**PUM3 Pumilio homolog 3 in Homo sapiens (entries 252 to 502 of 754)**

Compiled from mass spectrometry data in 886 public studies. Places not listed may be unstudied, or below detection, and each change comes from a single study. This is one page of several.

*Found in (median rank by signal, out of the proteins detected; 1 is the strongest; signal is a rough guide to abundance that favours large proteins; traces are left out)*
- VL-17A cells — rank 1800 of 6100 (1 study)
- U2OS cells — rank 1700 of 5000 (19 studies, middle half 1300 to 2100)
- T24 cells — rank 2100 of 7700 (2 studies, 820 to 3300)
- NB1 cells — rank 2200 of 8300 (2 studies, 870 to 3500)
- ERα-CALUX cells — rank 1600 of 4700 (1 study)
- Ramos cells — rank 1600 of 4500 (5 studies, 930 to 2900)
- hESC-derived organoids — rank 2000 of 7200 (1 study)
- triple-negative breast cancer cells — rank 1100 of 2300 (1 study)
- KM12C cells — rank 2000 of 6800 (1 study)
- PL-21 cells — rank 1800 of 5700 (1 study)
- NLF cells — rank 1400 of 3600 (1 study)
- THP-1 cells (Homo sapiens with Semliki Forest virus) — rank 1700 of 4900 (1 study)
- RPMI-8226 cells — rank 1900 of 6200 (2 studies, 1400 to 2300)
- iPSC-derived cardiomyocytes — rank 1900 of 6100 (4 studies, 1400 to 3000)
- TT cells — rank 2200 of 8100 (1 study)
- 451Lu cells — rank 1500 of 4000 (1 study)
- SK-MEL-239 cells — rank 1700 of 4700 (1 study)
- CD34+ bone marrow cells — rank 1600 of 4100 (1 study)
- C1R cells — rank 1100 of 2200 (1 study)
- DLD-1 cells — rank 1600 of 4200 (8 studies, middle half 1400 to 2100)
- Hep3B2.1-7 cells — rank 2000 of 6600 (1 study)
- SK-N-BE(2)-C cells — rank 1700 of 4700 (1 study)
- Flp-In 293 cells — rank 2100 of 7700 (1 study)
- MM.1S cells — rank 1900 of 5900 (7 studies, 1300 to 3200)
- K562 cells — rank 2000 of 6900 (17 studies, middle half 1500 to 2400)
- liver sinusoidal endothelial cells — rank 2000 of 6800 (1 study)
- HepG2 cells — rank 2000 of 6400 (18 studies, middle half 1600 to 2300)
- SW480 and SW620 cells — rank 1500 of 3700 (1 study)
- KBM-7 cells — rank 2100 of 7500 (1 study)
- SK-HEP-1 cells — rank 1500 of 3600 (1 study)
- astrocytes (Homo sapiens with Severe acute respiratory syndrome coronavirus 2) — rank 1800 of 5600 (1 study)
- SW480 cells — rank 2000 of 6700 (8 studies, middle half 1100 to 2500)
- iPSC-derived astrocytes (Homo sapiens with JC polyomavirus) — rank 2200 of 7600 (1 study)
- A549 cells (Homo sapiens with Influenza B virus) — rank 1800 of 5300 (1 study)
- MCF10A cells — rank 1900 of 5600 (9 studies, middle half 1600 to 2000)
- myospheres — rank 1200 of 2500 (1 study)
- NCH82 cells — rank 1300 of 2600 (1 study)
- HEK293 Flp-In cells — rank 2300 of 8400 (1 study)
- glioblastoma stem cells — rank 1400 of 2900 (2 studies, 1000 to 1700)
- 22Rv1 cells — rank 1800 of 5200 (7 studies, 1200 to 2600)
- GSC456 glioblastoma stem cells — rank 2100 of 7000 (1 study)
- dermal microvascular endothelial cells — rank 2100 of 6700 (2 studies, 1200 to 3000)
- A431/CCKBR cells — rank 1500 of 3500 (1 study)
- SK-BR-3 cells — rank 1900 of 5600 (3 studies, 920 to 3300)
- LNCaP AI cells — rank 2100 of 6700 (1 study)
- OVSAHO cells — rank 1800 of 5000 (1 study)
- HLE-B3 cells — rank 1800 of 4600 (1 study)
- UM-UC-3 cells — rank 1700 of 4100 (2 studies, 1500 to 1800)
- THP-1 macrophages — rank 1800 of 4900 (7 studies, 470 to 2900)
- MCF-7 cells — rank 2000 of 6100 (22 studies, middle half 1400 to 2400)
- LM3 cells — rank 1900 of 5300 (1 study)
- SCaBER cells — rank 2000 of 5400 (1 study)
- ACHN cells — rank 1600 of 3400 (1 study)
- HFF-1 cells (Homo sapiens with Human betaherpesvirus 5) — rank 1900 of 5100 (1 study)
- HFF-1 cells — rank 2000 of 5400 (3 studies, 1900 to 3700)
- breast cell lines — rank 1300 of 2300 (1 study)
- myotubes — rank 1900 of 4800 (1 study)
- CD8+ CAR-T cells — rank 2200 of 6400 (1 study)
- CaOV3 cells — rank 1900 of 5000 (1 study)
- WPMY-1 cells — rank 1500 of 3100 (1 study)
- DU145 cells — rank 2200 of 6200 (2 studies, 2000 to 2300)
- endothelial cells — rank 1800 of 4300 (1 study)
- AMO-1 cells — rank 1700 of 3900 (2 studies, 1100 to 2300)
- MKN cells — rank 1300 of 2200 (1 study)
- PC-3 cells — rank 2300 of 6600 (8 studies, middle half 2200 to 2800)
- AML blasts — rank 2100 of 5800 (2 studies, 2000 to 2200)
- 1411H cells — rank 1300 of 2100 (1 study)
- SW1463 cells — rank 2600 of 8600 (1 study)
- iPSC-derived cardiomyocyte differentiation culture — rank 1900 of 4400 (1 study)
- HPAF-II cells — rank 2000 of 4900 (1 study)
- NCI-H1975 cells — rank 2500 of 7900 (1 study)
- LN-229 cells — rank 1500 of 2900 (1 study)
- imBMEP-A cells — rank 1700 of 3500 (1 study)
- WM239A cells — rank 2400 of 7200 (1 study)
- SK-N-SH cells (Homo sapiens with Severe acute respiratory syndrome coronavirus 2) — rank 1900 of 4600 (1 study)
- SCC-25 cells — rank 1600 of 3300 (1 study)
- H1944 cells — rank 1500 of 2700 (1 study)
- LN-18 cells — rank 1400 of 2300 (1 study)
- QBI-293 cells — rank 2400 of 7000 (1 study)
- JHOC-5 cells — rank 2400 of 6900 (2 studies, 1900 to 2900)
- ChiPS4 cells — rank 1800 of 3900 (1 study)
- HPB-ALL cells — rank 1700 of 3200 (1 study)
- umbilical vein endothelial cells — rank 2200 of 5600 (4 studies, 1400 to 3100)
- mesenchymal stem cells — rank 2400 of 6900 (2 studies, 2100 to 2700)
- neural stem cells — rank 2700 of 8400 (2 studies, 2300 to 3100)
- PEER cells — rank 1700 of 3400 (1 study)
- NCI-H1650 cells — rank 1700 of 3300 (1 study)
- CD4+ T cells — rank 2600 of 7700 (2 studies, 700 to 4400)
- bone marrow mesenchymal progenitor cells — rank 1700 of 3500 (1 study)
- 2102Ep cells — rank 1700 of 3200 (1 study)
- pericytes — rank 2400 of 6500 (1 study)
- SK-OV-3 cells — rank 2000 of 4900 (1 study)
- H1299 cells — rank 2300 of 5900 (2 studies, 2200 to 2300)
- AC16 cells (Homo sapiens with Severe acute respiratory syndrome coronavirus 2) — rank 1900 of 4400 (1 study)
- T47D cells — rank 2200 of 5700 (4 studies, 1400 to 3500)
- Caki-1 cells — rank 1700 of 3400 (1 study)
- head and neck squamous cell carcinoma tumor — rank 2800 of 9200 (1 study)
- AGS cells — rank 2100 of 5300 (3 studies, 1800 to 2200)
- RD cells (Homo sapiens with Enterovirus A71) — rank 1500 of 2600 (1 study)
- epidermis — rank 1500 of 2600 (1 study)
- skin fibroblasts — rank 2300 of 5700 (3 studies, 1400 to 5400)
- MOLT-16 cells — rank 1700 of 3400 (1 study)
- HSMM-C3 cells — rank 1900 of 4100 (1 study)
- SUP-T1 cells — rank 1700 of 3100 (1 study)
- cholangiocytes — rank 2600 of 7500 (1 study)
- KGN cells — rank 2000 of 4100 (3 studies, 1500 to 2900)
- SKOV3-IP1 cells — rank 2400 of 6300 (1 study)
- KURAMOCHI cells — rank 2200 of 5100 (1 study)
- fibroblasts — rank 2300 of 5700 (6 studies, 910 to 4400)
- pancreatic stellate cells — rank 2000 of 4200 (1 study)
- GAMG cells — rank 2600 of 7000 (2 studies, 1900 to 3200)
- lymphoblastoid cells — rank 1600 of 2700 (1 study)
- NCI-H2030 cells — rank 2300 of 5600 (2 studies, 1700 to 3000)
- LPS141 cells — rank 2500 of 6600 (1 study)
- brain endothelial cells — rank 2900 of 8500 (1 study)
- RD cells — rank 2700 of 7700 (2 studies, 2300 to 3200)
- skeletal muscle myotubes — rank 1800 of 3300 (1 study)
- adipose-derived stem cells — rank 1700 of 3100 (1 study)
- SeAx cells — rank 1800 of 3500 (1 study)
- MOLT-4 cells — rank 2300 of 5600 (2 studies, 1900 to 2800)
- AsPC-1 cells — rank 2600 of 6700 (1 study)
- CD34+ hematopoietic stem/progenitor cells — rank 2600 of 7000 (1 study)
- activated CD4+ T cells — rank 1800 of 3400 (1 study)
- HCCLM3 cells — rank 2400 of 5800 (1 study)
- coronary artery smooth muscle cells — rank 2000 of 4000 (1 study)
- choroid plexus organoids — rank 2500 of 6300 (1 study)
- SW48 cells — rank 1800 of 3400 (1 study)
- HUVEC-CS cells — rank 2400 of 5900 (1 study)
- blastocyst — rank 2400 of 5800 (1 study)
- iPSC-derived neural cells — rank 2900 of 8300 (1 study)
- H9 embryonic stem cells — rank 2200 of 4600 (1 study)
- MO3.13 cells — rank 1800 of 3200 (1 study)
- U1 cells (Homo sapiens with Human immunodeficiency virus 1) — rank 2600 of 6400 (1 study)
- MKL-1 cells (Homo sapiens with Merkel cell polyomavirus) — rank 2000 of 3900 (1 study)
- Burkitt lymphoma tumor — rank 2200 of 4900 (1 study)
- iPSC-derived neurons — rank 2600 of 6800 (6 studies, 1600 to 4500)
- pancreatic islets — rank 2200 of 4700 (1 study)
- T cells — rank 2100 of 4200 (4 studies, 1300 to 2600)
- SQ20B cells — rank 1800 of 3200 (1 study)
- iPSC-derived midbrain progenitor cells — rank 2700 of 6700 (1 study)
- Tig120 fibroblasts — rank 1900 of 3500 (1 study)
- U251 cells — rank 2700 of 6600 (2 studies, 2500 to 2900)
- OMM2.5 cells — rank 1900 of 3400 (1 study)
- MV4-11 cells — rank 2600 of 6300 (6 studies, 1500 to 4400)
- induced neurons — rank 2900 of 7600 (3 studies, 1400 to 3300)
- QH cells — rank 2000 of 3500 (1 study)
- HBLAK cells — rank 1600 of 2400 (1 study)
- aortic endothelial cells — rank 3100 of 8600 (1 study)
- HK-2 cells (Homo sapiens with Severe acute respiratory syndrome coronavirus 2) — rank 2200 of 4300 (1 study)
- keratinocytes — rank 2200 of 4200 (4 studies, 1600 to 2900)
- pericytes (Homo sapiens with Human immunodeficiency virus 1 with Severe acute respiratory syndrome coronavirus 2) — rank 2700 of 6500 (1 study)
- midbrain organoids — rank 2600 of 6300 (1 study)
- breast — rank 2600 of 5900 (1 study)
- LNCaP cells — rank 2600 of 6100 (6 studies, 1300 to 2800)
- NCI-H23 cells — rank 2600 of 6100 (2 studies, 2400 to 2800)
- peripheral blood leukocytes — rank 2100 of 4100 (1 study)
- naive T cells — rank 2500 of 5400 (1 study)
- CD8+ T cells — rank 1800 of 2900 (1 study)
- iPSC-derived macrophages — rank 3200 of 9100 (1 study)
- iPSC-derived microglia — rank 2800 of 6700 (2 studies, 2000 to 3500)
- pericytes (Homo sapiens with Severe acute respiratory syndrome coronavirus 2) — rank 2700 of 6500 (1 study)
- SiHa cells (Homo sapiens with Human papillomavirus type 16) — rank 2100 of 3900 (1 study)
- placenta barrier model — rank 2800 of 7000 (1 study)
- AML cells — rank 2600 of 5800 (4 studies, 790 to 3300)
- C3A cells — rank 2000 of 3400 (1 study)
- H441 cells — rank 3000 of 7600 (3 studies, 1400 to 3600)
- HFF-1 cells (Homo sapiens with Monkeypox virus) — rank 1900 of 3000 (1 study)
- WM-266-4 cells — rank 1700 of 2500 (1 study)
- kidney endothelial cells — rank 3200 of 8500 (1 study)
- HSB-2 cells — rank 2000 of 3300 (1 study)
- peripheral blood mononuclear cells — rank 2700 of 6300 (3 studies, 2700 to 4300)
- IMR-90 cells — rank 3000 of 7500 (1 study)
- P12-ICHIKAWA cells — rank 2000 of 3300 (1 study)
- SK-N-SH cells — rank 2000 of 3300 (1 study)
- UPMM2 cells — rank 1900 of 3000 (1 study)
- C-28/I2 cells — rank 2100 of 3800 (1 study)
- diffuse intrinsic pontine glioma cells — rank 1800 of 2600 (1 study)
- skin tumor — rank 2800 of 6500 (1 study)
- H1792 cells — rank 1900 of 2900 (1 study)
- liver metastasis — rank 2900 of 7000 (1 study)
- CCRF-CEM cells — rank 2100 of 3600 (1 study)
- leukemic stem/progenitor cells — rank 3100 of 7800 (1 study)
- MUTZ-3 cells — rank 2300 of 4200 (1 study)
- bone marrow plasma cells — rank 2700 of 5900 (1 study)
- colon organoids — rank 3100 of 7500 (1 study)
- SK-N-SH cells (Homo sapiens with Japanese encephalitis virus) — rank 2000 of 3200 (1 study)
- H1975 cells — rank 2000 of 3000 (1 study)
- Panc-1 cells — rank 3000 of 7200 (4 studies, 2200 to 3300)
- induced regulatory T cells — rank 2100 of 3500 (1 study)
- iPSC-derived astrocytes — rank 3000 of 6800 (4 studies, 2000 to 4300)
- glioblastoma primary cells — rank 2000 of 3200 (1 study)
- trophoblast stem cells — rank 2600 of 5200 (2 studies, 2400 to 2800)
- SK-N-SH cells (Homo sapiens with West Nile virus) — rank 2000 of 3200 (1 study)
- intestinal epithelial cell monolayers — rank 2700 of 5500 (1 study)
- enteroids — rank 2900 of 6300 (1 study)
- VCaP cells — rank 2900 of 6300 (2 studies, 2300 to 3500)
- lung endothelial cells — rank 3400 of 8500 (1 study)
- Capan-2 cells — rank 2600 of 4900 (1 study)
- endothelial colony forming cells — rank 3400 of 8300 (1 study)
- RPTEC/TERT1 cells — rank 2300 of 4000 (1 study)
- 92-1 cells — rank 2000 of 2900 (1 study)
- liver spheroids — rank 2900 of 5900 (1 study)
- blood outgrowth endothelial cells — rank 3400 of 8300 (1 study)
- IMR-32 cells — rank 2100 of 3200 (1 study)
- BT40 cells — rank 2500 of 4600 (1 study)
- JSQ-3 cells — rank 2100 of 3300 (1 study)
- mobilized peripheral blood CD34+ cells — rank 3400 of 8300 (1 study)
- tumor — rank 3000 of 6200 (1 study)
- liver endothelial cells — rank 3500 of 8400 (1 study)
- ovarian tumor — rank 3300 of 7300 (3 studies, 2600 to 4700)
- lung adenocarcinoma cells — rank 3200 of 7100 (2 studies, 670 to 5800)
- lung — rank 3600 of 8800 (3 studies, 3300 to 4700)
- HEK293A cells — rank 2500 of 4400 (1 study)
- PeTa cells — rank 2300 of 3700 (1 study)
- cardiac endothelial cells — rank 3500 of 8400 (1 study)
- medulloblastoma tumor — rank 3500 of 8300 (1 study)
- PNT1A cells — rank 2800 of 5300 (1 study)
- A1847 cells — rank 2600 of 4400 (1 study)
- ECRF24 cells — rank 2200 of 3300 (1 study)
- skin organoid epidermis — rank 3300 of 7100 (1 study)
- KARPAS-45 cells — rank 2300 of 3400 (1 study)
- RH36 cells — rank 2600 of 4300 (1 study)
- prostate cancer organoids — rank 3300 of 7100 (1 study)
- liver — rank 2700 of 4600 (3 studies, 1200 to 3700)
- BT-474 cells — rank 3000 of 5600 (3 studies, 1600 to 4000)
- WaGa cells (Homo sapiens with Merkel cell polyomavirus) — rank 2600 of 4200 (1 study)
- synovial membrane — rank 3300 of 7000 (1 study)
- SCC13 cells — rank 2600 of 4400 (1 study)
- granulosa cells — rank 2900 of 5200 (2 studies, 1900 to 3900)
- brain microvascular endothelial cells — rank 2900 of 5100 (4 studies, 2500 to 3400)
- epidermis of skin equivalent — rank 2400 of 3700 (1 study)
- cerebral organoids — rank 3200 of 6500 (6 studies, 1300 to 4400)
- NCI-H292 cells — rank 3100 of 6000 (1 study)
- ovarian carcinoma — rank 2700 of 4400 (1 study)
- pancreatic neuroendocrine neoplasm — rank 3400 of 7000 (1 study)
- medulloblastoma — rank 3600 of 7700 (2 studies, 3500 to 3700)
- HCT-15 cells — rank 3000 of 5400 (1 study)
- double-positive cells — rank 3100 of 5800 (1 study)
- neurons — rank 3100 of 5800 (1 study)
- exocrine pancreas — rank 3200 of 5800 (2 studies, 2100 to 4200)
- breast tumor — rank 2700 of 4400 (2 studies, 2400 to 3000)
- dermal lymphatic endothelial cells — rank 2800 of 4600 (1 study)
- limbal epithelial stem cells — rank 2700 of 4100 (1 study)
- gingival fibroblasts (Homo sapiens with Human alphaherpesvirus 1) — rank 3000 of 5200 (1 study)
- meibomian gland carcinoma cells — rank 2600 of 3800 (1 study)
- bronchial epithelial cells — rank 3100 of 5500 (1 study)
- CD4+ CAR-T cells — rank 3000 of 5100 (1 study)
- OECM-1 cells — rank 3500 of 6700 (1 study)
- CD4+CCR6+ T cells — rank 3000 of 5000 (1 study)
- hepatocytes — rank 3100 of 5200 (1 study)
- pancreatic duct-like organoids — rank 2700 of 3900 (1 study)